## Tubulin beta chain (C0PA67), Zea mays

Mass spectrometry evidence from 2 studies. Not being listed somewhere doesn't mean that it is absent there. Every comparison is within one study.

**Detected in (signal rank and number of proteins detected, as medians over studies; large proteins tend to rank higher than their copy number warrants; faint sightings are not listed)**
• embryo  rank 340 of 1700 (1 study)
• callus  rank 690 of 1400 (1 study)
• root  rank 2000 of 5200 (1 study)

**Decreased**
• callus induced from immature embryo (one month) vs immature embryo, in callus induced in culture from immature zygotic embryos of maize Tuxpeño VS-535 vs immature zygotic embryos of maize Tuxpeño VS-535: 2.1x (n=3)
• callus induced from mature embryo (one month) vs mature embryo, in callus induced in culture from mature zygotic embryos of maize Tuxpeño VS-535 vs mature zygotic embryos of maize Tuxpeño VS-535: 3.4x (n=3)